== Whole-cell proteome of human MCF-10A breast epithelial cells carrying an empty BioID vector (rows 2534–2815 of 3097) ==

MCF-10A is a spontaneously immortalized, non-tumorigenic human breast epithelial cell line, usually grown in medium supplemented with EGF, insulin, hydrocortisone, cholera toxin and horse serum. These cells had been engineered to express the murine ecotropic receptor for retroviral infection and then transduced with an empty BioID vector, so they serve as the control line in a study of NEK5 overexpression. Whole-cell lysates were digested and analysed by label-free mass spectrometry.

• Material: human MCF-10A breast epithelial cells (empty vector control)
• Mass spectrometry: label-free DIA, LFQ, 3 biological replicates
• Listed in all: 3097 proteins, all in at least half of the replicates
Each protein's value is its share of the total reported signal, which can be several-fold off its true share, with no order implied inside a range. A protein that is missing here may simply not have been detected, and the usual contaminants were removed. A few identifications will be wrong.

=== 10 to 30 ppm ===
{"Gene": "AAAS", "Protein": "Aladin"}
{"Gene": "ACTR1B", "Protein": "Beta-centractin"}
{"Gene": "ACYP1", "Protein": "Acylphosphatase-1"}
{"Gene": "ADD3", "Protein": "Gamma-adducin"}
{"Gene": "AFG2A", "Protein": "ATPase family gene 2 protein homolog A"}
{"Gene": "ALDH5A1", "Protein": "Succinate-semialdehyde dehydrogenase, mitochondrial"}
{"Gene": "ALKBH5", "Protein": "RNA demethylase ALKBH5"}
{"Gene": "ANAPC7", "Protein": "Anaphase-promoting complex subunit 7"}
{"Gene": "APIP", "Protein": "Methylthioribulose-1-phosphate dehydratase"}
{"Gene": "ARFGAP2", "Protein": "ADP-ribosylation factor GTPase-activating protein 2"}
{"Gene": "ARHGEF7", "Protein": "Rho guanine nucleotide exchange factor 7"}
{"Gene": "ARMC1", "Protein": "Armadillo repeat-containing protein 1"}
{"Gene": "ATP6V0D1", "Protein": "V-type proton ATPase subunit d 1"}
{"Gene": "AUP1", "Protein": "Lipid droplet-regulating VLDL assembly factor AUP1"}
{"Gene": "BACC1", "Protein": "BPTF-associated chromatin complex component 1"}
{"Gene": "BAG5", "Protein": "BAG family molecular chaperone regulator 5"}
{"Gene": "BAIAP2L1", "Protein": "BAR/IMD domain-containing adapter protein 2-like 1"}
{"Gene": "BAZ1A", "Protein": "Bromodomain adjacent to zinc finger domain protein 1A"}
{"Gene": "BPNT2", "Protein": "Golgi-resident adenosine 3',5'-bisphosphate 3'-phosphatase"}
{"Gene": "BRD2", "Protein": "Bromodomain-containing protein 2"}
{"Gene": "BRK1", "Protein": "Protein BRICK1"}
{"Gene": "BTAF1", "Protein": "TATA-binding protein-associated factor 172"}
{"Gene": "BUD31", "Protein": "Protein BUD31 homolog"}
{"Gene": "C11orf54", "Protein": "Ester hydrolase C11orf54"}
{"Gene": "C19orf53", "Protein": "Leydig cell tumor 10 kDa protein homolog"}
{"Gene": "C8orf33", "Protein": "UPF0488 protein C8orf33"}
{"Gene": "CASK", "Protein": "Peripheral plasma membrane protein CASK"}
{"Gene": "CASP7", "Protein": "Caspase-7"}
{"Gene": "CCDC50", "Protein": "Coiled-coil domain-containing protein 50"}
{"Gene": "CCNB1", "Protein": "G2/mitotic-specific cyclin-B1"}
{"Gene": "CDC27", "Protein": "Cell division cycle protein 27 homolog"}
{"Gene": "CDC37L1", "Protein": "Hsp90 co-chaperone Cdc37-like 1"}
{"Gene": "CDC42BPB", "Protein": "Serine/threonine-protein kinase MRCK beta"}
{"Gene": "CDC42SE2", "Protein": "CDC42 small effector protein 2"}
{"Gene": "CDC73", "Protein": "Parafibromin"}
{"Gene": "CDK5", "Protein": "Cyclin-dependent kinase 5"}
{"Gene": "CENPV", "Protein": "Centromere protein V"}
{"Gene": "CHMP2A", "Protein": "Charged multivesicular body protein 2a"}
{"Gene": "CHP1", "Protein": "Calcineurin B homologous protein 1"}
{"Gene": "CHRAC1", "Protein": "Chromatin accessibility complex protein 1"}
{"Gene": "CLCC1", "Protein": "Chloride channel CLIC-like protein 1"}
{"Gene": "CLEC3B", "Protein": "Tetranectin"}
{"Gene": "COMMD3", "Protein": "COMM domain-containing protein 3"}
{"Gene": "COMMD9", "Protein": "COMM domain-containing protein 9"}
{"Gene": "CORO7", "Protein": "Coronin-7"}
{"Gene": "CPSF1", "Protein": "Cleavage and polyadenylation specificity factor subunit 1"}
{"Gene": "CPSF3", "Protein": "Cleavage and polyadenylation specificity factor subunit 3"}
{"Gene": "CSNK1A1", "Protein": "Casein kinase I isoform alpha"}
{"Gene": "CSRP2", "Protein": "Cysteine and glycine-rich protein 2"}
{"Gene": "CSTF2T", "Protein": "Cleavage stimulation factor subunit 2 tau variant"}
{"Gene": "CTCF", "Protein": "Transcriptional repressor CTCF"}
{"Gene": "CWC22", "Protein": "Pre-mRNA-splicing factor CWC22 homolog"}
{"Gene": "CWF19L1", "Protein": "CWF19-like protein 1"}
{"Gene": "CXADR", "Protein": "Coxsackievirus and adenovirus receptor"}
{"Gene": "DCTD", "Protein": "Deoxycytidylate deaminase"}
{"Gene": "DDX20", "Protein": "Probable ATP-dependent RNA helicase DDX20"}
{"Gene": "DDX52", "Protein": "Probable ATP-dependent RNA helicase DDX52"}
{"Gene": "DHRS7B", "Protein": "Dehydrogenase/reductase SDR family member 7B"}
{"Gene": "DNAJB6", "Protein": "DnaJ homolog subfamily B member 6"}
{"Gene": "DNAJC10", "Protein": "DnaJ homolog subfamily C member 10"}
{"Gene": "DNAJC13", "Protein": "DnaJ homolog subfamily C member 13"}
{"Gene": "DPF2", "Protein": "Zinc finger protein ubi-d4"}
{"Gene": "DPM3", "Protein": "Dolichol-phosphate mannosyltransferase subunit 3"}
{"Gene": "DUS3L", "Protein": "tRNA-dihydrouridine(47) synthase [NAD(P)(+)]-like"}
{"Gene": "ECHDC3", "Protein": "Enoyl-CoA hydratase domain-containing protein 3, mitochondrial"}
{"Gene": "ECSIT", "Protein": "Evolutionarily conserved signaling intermediate in Toll pathway, mitochondrial"}
{"Gene": "EFEMP1", "Protein": "EGF-containing fibulin-like extracellular matrix protein 1"}
{"Gene": "EGLN1", "Protein": "Egl nine homolog 1"}
{"Gene": "ELP3", "Protein": "Elongator complex protein 3"}
{"Gene": "EMC8", "Protein": "ER membrane protein complex subunit 8"}
{"Gene": "EPHA2", "Protein": "Ephrin type-A receptor 2"}
{"Gene": "EPN1", "Protein": "Epsin-1"}
{"Gene": "ERCC2", "Protein": "General transcription and DNA repair factor IIH helicase subunit XPD"}
{"Gene": "EXOSC1", "Protein": "Exosome complex component CSL4"}
{"Gene": "EXOSC2", "Protein": "Exosome complex component RRP4"}
{"Gene": "FAF1", "Protein": "FAS-associated factor 1"}
{"Gene": "FAH", "Protein": "Fumarylacetoacetase"}
{"Gene": "FAR1", "Protein": "Fatty acyl-CoA reductase 1"}
{"Gene": "FBLN1", "Protein": "Fibulin-1"}
{"Gene": "FDX1", "Protein": "Adrenodoxin, mitochondrial"}
{"Gene": "FERMT1", "Protein": "Fermitin family homolog 1"}
{"Gene": "FLYWCH2", "Protein": "FLYWCH family member 2"}
{"Gene": "FN3KRP", "Protein": "Ketosamine-3-kinase"}
{"Gene": "GABPA", "Protein": "GA-binding protein alpha chain"}
{"Gene": "GEMIN4", "Protein": "Gem-associated protein 4"}
{"Gene": "GLA", "Protein": "Alpha-galactosidase A"}
{"Gene": "GMDS", "Protein": "GDP-mannose 4,6 dehydratase"}
{"Gene": "GNA11", "Protein": "Guanine nucleotide-binding protein subunit alpha-11"}
{"Gene": "GON7", "Protein": "EKC/KEOPS complex subunit GON7"}
{"Gene": "GPC1", "Protein": "Glypican-1"}
{"Gene": "GRN", "Protein": "Progranulin"}
{"Gene": "GSK3A", "Protein": "Glycogen synthase kinase-3 alpha"}
{"Gene": "GTF3C1", "Protein": "General transcription factor 3C polypeptide 1"}
{"Gene": "HCCS", "Protein": "Holocytochrome c-type synthase"}
{"Gene": "HEATR3", "Protein": "HEAT repeat-containing protein 3"}
{"Gene": "HECTD1", "Protein": "E3 ubiquitin-protein ligase HECTD1"}
{"Gene": "HMGA2", "Protein": "High mobility group protein HMGI-C"}
{"Gene": "HNRNPLL", "Protein": "Heterogeneous nuclear ribonucleoprotein L-like"}
{"Gene": "HTRA2", "Protein": "Serine protease HTRA2, mitochondrial"}
{"Gene": "IAH1", "Protein": "Isoamyl acetate-hydrolyzing esterase 1 homolog"}
{"Gene": "INTS3", "Protein": "Integrator complex subunit 3"}
{"Gene": "IPO11", "Protein": "Importin-11"}
{"Gene": "ITGA5", "Protein": "Integrin alpha-5"}
{"Gene": "ITPK1", "Protein": "Inositol-tetrakisphosphate 1-kinase"}
{"Gene": "JMY", "Protein": "Junction-mediating and -regulatory protein"}
{"Gene": "KDM3B", "Protein": "Lysine-specific demethylase 3B"}
{"Gene": "KIAA1217", "Protein": "Sickle tail protein homolog"}
{"Gene": "KIF4A", "Protein": "Chromosome-associated kinesin KIF4A"}
{"Gene": "L2HGDH", "Protein": "L-2-hydroxyglutarate dehydrogenase, mitochondrial"}
{"Gene": "LAMTOR2", "Protein": "Ragulator complex protein LAMTOR2"}
{"Gene": "LARP7", "Protein": "La-related protein 7"}
{"Gene": "LARS2", "Protein": "Leucine--tRNA ligase, mitochondrial"}
{"Gene": "LPCAT1", "Protein": "Lysophosphatidylcholine acyltransferase 1"}
{"Gene": "LPIN1", "Protein": "Phosphatidate phosphatase LPIN1"}
{"Gene": "LRRC40", "Protein": "Leucine-rich repeat-containing protein 40"}
{"Gene": "LSM12", "Protein": "Protein LSM12"}
{"Gene": "LTN1", "Protein": "E3 ubiquitin-protein ligase listerin"}
{"Gene": "LUC7L", "Protein": "Putative RNA-binding protein Luc7-like 1"}
{"Gene": "LZIC", "Protein": "Protein LZIC"}
{"Gene": "MAD2L1", "Protein": "Mitotic spindle assembly checkpoint protein MAD2A"}
{"Gene": "MAGED2", "Protein": "Melanoma-associated antigen D2"}
{"Gene": "MAIP1", "Protein": "m-AAA protease-interacting protein 1, mitochondrial"}
{"Gene": "MALT1", "Protein": "Mucosa-associated lymphoid tissue lymphoma translocation protein 1"}
{"Gene": "MBOAT7", "Protein": "Membrane-bound acylglycerophosphatidylinositol O-acyltransferase MBOAT7"}
{"Gene": "METTL1", "Protein": "tRNA (guanine-N(7)-)-methyltransferase"}
{"Gene": "METTL3", "Protein": "N(6)-adenosine-methyltransferase catalytic subunit METTL3"}
{"Gene": "MFSD10", "Protein": "Major facilitator superfamily domain-containing protein 10"}
{"Gene": "MGMT", "Protein": "Methylated-DNA--protein-cysteine methyltransferase"}
{"Gene": "MIA2/CTAGE1", "Protein": "Melanoma inhibitory activity protein 2"}
{"Gene": "MMGT1", "Protein": "ER membrane protein complex subunit 5"}
{"Gene": "MMTAG2", "Protein": "Multiple myeloma tumor-associated protein 2"}
{"Gene": "MOB4", "Protein": "MOB-like protein phocein"}
{"Gene": "MOCOS", "Protein": "Molybdenum cofactor sulfurase"}
{"Gene": "MPC2", "Protein": "Mitochondrial pyruvate carrier 2"}
{"Gene": "MRI1", "Protein": "Methylthioribose-1-phosphate isomerase"}
{"Gene": "MRM3", "Protein": "rRNA methyltransferase 3, mitochondrial"}
{"Gene": "MRPL10", "Protein": "Large ribosomal subunit protein uL10m"}
{"Gene": "MRPL14", "Protein": "Large ribosomal subunit protein uL14m"}
{"Gene": "MRPL19", "Protein": "Large ribosomal subunit protein bL19m"}
{"Gene": "MRPL21", "Protein": "Large ribosomal subunit protein bL21m"}
{"Gene": "MRPL32", "Protein": "Large ribosomal subunit protein bL32m"}
{"Gene": "MRPL54", "Protein": "Large ribosomal subunit protein mL54"}
{"Gene": "MRPS10", "Protein": "Small ribosomal subunit protein uS10m"}
{"Gene": "MRPS12", "Protein": "Small ribosomal subunit protein uS12m"}
{"Gene": "MRPS18A", "Protein": "Large ribosomal subunit protein mL66"}
{"Gene": "MRPS28", "Protein": "Small ribosomal subunit protein bS1m"}
{"Gene": "MT-ND1", "Protein": "NADH-ubiquinone oxidoreductase chain 1"}
{"Gene": "NAPG", "Protein": "Gamma-soluble NSF attachment protein"}
{"Gene": "NCEH1", "Protein": "Neutral cholesterol ester hydrolase 1"}
{"Gene": "NCOR1", "Protein": "Nuclear receptor corepressor 1"}
{"Gene": "NDUFB1", "Protein": "NADH dehydrogenase [ubiquinone] 1 beta subcomplex subunit 1"}
{"Gene": "NDUFB6", "Protein": "NADH dehydrogenase [ubiquinone] 1 beta subcomplex subunit 6"}
{"Gene": "NEDD4L", "Protein": "E3 ubiquitin-protein ligase NEDD4-like"}
{"Gene": "NFU1", "Protein": "NFU1 iron-sulfur cluster scaffold homolog, mitochondrial"}
{"Gene": "NFXL1", "Protein": "NF-X1-type zinc finger protein NFXL1"}
{"Gene": "NOL10", "Protein": "Nucleolar protein 10"}
{"Gene": "NOL9", "Protein": "Polynucleotide 5'-hydroxyl-kinase NOL9"}
{"Gene": "NOP53", "Protein": "Ribosome biogenesis protein NOP53"}
{"Gene": "NSA2", "Protein": "Ribosome biogenesis protein NSA2 homolog"}
{"Gene": "NUP188", "Protein": "Nucleoporin NUP188"}
{"Gene": "OAS3", "Protein": "2'-5'-oligoadenylate synthase 3"}
{"Gene": "OCLN", "Protein": "Occludin"}
{"Gene": "OCRL", "Protein": "Inositol polyphosphate 5-phosphatase OCRL"}
{"Gene": "OPTN", "Protein": "Optineurin"}
{"Gene": "OTUD4", "Protein": "OTU domain-containing protein 4"}
{"Gene": "OVCA2", "Protein": "Esterase OVCA2"}
{"Gene": "P3H1", "Protein": "Prolyl 3-hydroxylase 1"}
{"Gene": "PAK4", "Protein": "Serine/threonine-protein kinase PAK 4"}
{"Gene": "PCYOX1", "Protein": "Prenylcysteine oxidase 1"}
{"Gene": "PCYT2", "Protein": "Ethanolamine-phosphate cytidylyltransferase"}
{"Gene": "PDIA5", "Protein": "Protein disulfide-isomerase A5"}
{"Gene": "PELO", "Protein": "Protein pelota homolog"}
{"Gene": "PHIP", "Protein": "PH-interacting protein"}
{"Gene": "PLCG1", "Protein": "1-phosphatidylinositol 4,5-bisphosphate phosphodiesterase gamma-1"}
{"Gene": "PNPLA6", "Protein": "Patatin-like phospholipase domain-containing protein 6"}
{"Gene": "POLR1A", "Protein": "DNA-directed RNA polymerase I subunit RPA1"}
{"Gene": "PPP1R13L", "Protein": "RelA-associated inhibitor"}
{"Gene": "PPP2R1B", "Protein": "Serine/threonine-protein phosphatase 2A 65 kDa regulatory subunit A beta isoform"}
{"Gene": "PPP2R5E", "Protein": "Serine/threonine-protein phosphatase 2A 56 kDa regulatory subunit epsilon isoform"}
{"Gene": "PPP4R3B", "Protein": "Serine/threonine-protein phosphatase 4 regulatory subunit 3B"}
{"Gene": "PPP6R1", "Protein": "Serine/threonine-protein phosphatase 6 regulatory subunit 1"}
{"Gene": "PRAF2", "Protein": "PRA1 family protein 2"}
{"Gene": "PRCP", "Protein": "Lysosomal Pro-X carboxypeptidase"}
{"Gene": "PREB", "Protein": "Guanine nucleotide-exchange factor SEC12"}
{"Gene": "PRMT3", "Protein": "Protein arginine N-methyltransferase 3"}
{"Gene": "PRNP", "Protein": "Major prion protein"}
{"Gene": "PRPF38B", "Protein": "Pre-mRNA-splicing factor 38B"}
{"Gene": "PRXL2A", "Protein": "Peroxiredoxin-like 2A"}
{"Gene": "PSMG2", "Protein": "Proteasome assembly chaperone 2"}
{"Gene": "PTBP3", "Protein": "Polypyrimidine tract-binding protein 3"}
{"Gene": "PTER", "Protein": "N-acetyltaurine hydrolase"}
{"Gene": "PTP4A1", "Protein": "Protein tyrosine phosphatase type IVA 1"}
{"Gene": "PUS1", "Protein": "Pseudouridylate synthase 1 homolog"}
{"Gene": "PYCR3", "Protein": "Pyrroline-5-carboxylate reductase 3"}
{"Gene": "RAB4A", "Protein": "Ras-related protein Rab-4A"}
{"Gene": "RAB5B", "Protein": "Ras-related protein Rab-5B"}
{"Gene": "RACGAP1", "Protein": "Rac GTPase-activating protein 1"}
{"Gene": "RBM22", "Protein": "Pre-mRNA-splicing factor RBM22"}
{"Gene": "RBX1", "Protein": "E3 ubiquitin-protein ligase RBX1"}
{"Gene": "RELA", "Protein": "Transcription factor p65"}
{"Gene": "REXO4", "Protein": "RNA exonuclease 4"}
{"Gene": "RFC3", "Protein": "Replication factor C subunit 3"}
{"Gene": "RFC5", "Protein": "Replication factor C subunit 5"}
{"Gene": "RIC8A", "Protein": "Chaperone Ric-8A"}
{"Gene": "RIF1", "Protein": "Telomere-associated protein RIF1"}
{"Gene": "RIOK1", "Protein": "Serine/threonine-protein kinase RIO1"}
{"Gene": "RNF2", "Protein": "E3 ubiquitin-protein ligase RING2"}
{"Gene": "RNF20", "Protein": "E3 ubiquitin-protein ligase BRE1A"}
{"Gene": "RPL7L1", "Protein": "Ribosomal protein uL30-like"}
{"Gene": "RPRD1A", "Protein": "Regulation of nuclear pre-mRNA domain-containing protein 1A"}
{"Gene": "RRM2", "Protein": "Ribonucleoside-diphosphate reductase subunit M2"}
{"Gene": "RRP7A", "Protein": "Ribosomal RNA-processing protein 7 homolog A"}
{"Gene": "RSL24D1", "Protein": "Probable ribosome biogenesis protein RLP24"}
{"Gene": "RWDD1", "Protein": "RWD domain-containing protein 1"}
{"Gene": "SCD", "Protein": "Stearoyl-CoA desaturase"}
{"Gene": "SDE2", "Protein": "Splicing regulator SDE2"}
{"Gene": "SDF2L1", "Protein": "Stromal cell-derived factor 2-like protein 1"}
{"Gene": "SEC14L2", "Protein": "SEC14-like protein 2"}
{"Gene": "SELENBP1", "Protein": "Methanethiol oxidase"}
{"Gene": "SENP3", "Protein": "Sentrin-specific protease 3"}
{"Gene": "SERPINB8", "Protein": "Serpin B8"}
{"Gene": "SLC25A12", "Protein": "Electrogenic aspartate/glutamate antiporter SLC25A12, mitochondrial"}
{"Gene": "SLC35F6", "Protein": "Solute carrier family 35 member F6"}
{"Gene": "SMAD2", "Protein": "Mothers against decapentaplegic homolog 2"}
{"Gene": "SMAD4", "Protein": "Mothers against decapentaplegic homolog 4"}
{"Gene": "SMARCB1", "Protein": "SWI/SNF-related matrix-associated actin-dependent regulator of chromatin subfamily B member 1"}
{"Gene": "SMARCE1", "Protein": "SWI/SNF-related matrix-associated actin-dependent regulator of chromatin subfamily E member 1"}
{"Gene": "SMCHD1", "Protein": "Structural maintenance of chromosomes flexible hinge domain-containing protein 1"}
{"Gene": "SPAG7", "Protein": "Sperm-associated antigen 7"}
{"Gene": "SPC24", "Protein": "Kinetochore protein Spc24"}
{"Gene": "SPTLC2", "Protein": "Serine palmitoyltransferase 2"}
{"Gene": "SRA1", "Protein": "Steroid receptor RNA activator 1"}
{"Gene": "SRC", "Protein": "Proto-oncogene tyrosine-protein kinase Src"}
{"Gene": "SRGAP2", "Protein": "SLIT-ROBO Rho GTPase-activating protein 2"}
{"Gene": "SRSF4", "Protein": "Serine/arginine-rich splicing factor 4"}
{"Gene": "SSU72", "Protein": "RNA polymerase II subunit A C-terminal domain phosphatase SSU72"}
{"Gene": "STING1", "Protein": "Stimulator of interferon genes protein"}
{"Gene": "STK39", "Protein": "STE20/SPS1-related proline-alanine-rich protein kinase"}
{"Gene": "STRN4", "Protein": "Striatin-4"}
{"Gene": "STX4", "Protein": "Syntaxin-4"}
{"Gene": "STX5", "Protein": "Syntaxin-5"}
{"Gene": "STX6", "Protein": "Syntaxin-6"}
{"Gene": "STXBP3", "Protein": "Syntaxin-binding protein 3"}
{"Gene": "TAF10", "Protein": "Transcription initiation factor TFIID subunit 10"}
{"Gene": "THEM6", "Protein": "Protein THEM6"}
{"Gene": "THOC5", "Protein": "THO complex subunit 5"}
{"Gene": "THOC7", "Protein": "THO complex subunit 7"}
{"Gene": "THYN1", "Protein": "Thymocyte nuclear protein 1"}
{"Gene": "TMA16", "Protein": "Translation machinery-associated protein 16"}
{"Gene": "TMEM256", "Protein": "Transmembrane protein 256"}
{"Gene": "TMX2", "Protein": "Thioredoxin-related transmembrane protein 2"}
{"Gene": "TNPO2", "Protein": "Transportin-2"}
{"Gene": "TOLLIP", "Protein": "Toll-interacting protein"}
{"Gene": "TOX4", "Protein": "TOX high mobility group box family member 4"}
{"Gene": "TP53RK", "Protein": "EKC/KEOPS complex subunit TP53RK"}
{"Gene": "TPM1", "Protein": "Tropomyosin alpha-1 chain"}
{"Gene": "TPMT", "Protein": "Thiopurine S-methyltransferase"}
{"Gene": "TRAPPC3", "Protein": "Trafficking protein particle complex subunit 3"}
{"Gene": "TRIM33", "Protein": "E3 ubiquitin-protein ligase TRIM33"}
{"Gene": "TRIM47", "Protein": "E3 ubiquitin-protein ligase TRIM47"}
{"Gene": "TRIP12", "Protein": "E3 ubiquitin-protein ligase TRIP12"}
{"Gene": "TRMT1", "Protein": "tRNA (guanine(26)-N(2))-dimethyltransferase"}
{"Gene": "TRMT5", "Protein": "tRNA (guanine(37)-N(1))-methyltransferase"}
{"Gene": "UBXN7", "Protein": "UBX domain-containing protein 7"}
{"Gene": "URI1", "Protein": "Unconventional prefoldin RPB5 interactor 1"}
{"Gene": "USP15", "Protein": "Ubiquitin carboxyl-terminal hydrolase 15"}
{"Gene": "USP24", "Protein": "Ubiquitin carboxyl-terminal hydrolase 24"}
{"Gene": "UTP20", "Protein": "Small subunit processome component 20 homolog"}
{"Gene": "UTP4", "Protein": "U3 small nucleolar RNA-associated protein 4 homolog"}
{"Gene": "VKORC1L1", "Protein": "Vitamin K epoxide reductase complex subunit 1-like protein 1"}
{"Gene": "VPS26B", "Protein": "Vacuolar protein sorting-associated protein 26B"}
{"Gene": "WAC", "Protein": "WW domain-containing adapter protein with coiled-coil"}
{"Gene": "WASHC2C/WASHC2A", "Protein": "WASH complex subunit 2C"}
{"Gene": "WASHC5", "Protein": "WASH complex subunit 5"}
{"Gene": "WRNIP1", "Protein": "ATPase WRNIP1"}
{"Gene": "WTAP", "Protein": "Pre-mRNA-splicing regulator WTAP"}
{"Gene": "XAB2", "Protein": "Pre-mRNA-splicing factor SYF1"}
{"Gene": "XPNPEP3", "Protein": "Xaa-Pro aminopeptidase 3"}
{"Gene": "YTHDC1", "Protein": "YTH domain-containing protein 1"}
{"Gene": "ZC3H11A", "Protein": "Zinc finger CCCH domain-containing protein 11A"}
{"Gene": "ZC3HC1", "Protein": "Zinc finger C3HC-type protein 1"}
{"Gene": "ZFP36L2", "Protein": "mRNA decay activator protein ZFP36L2"}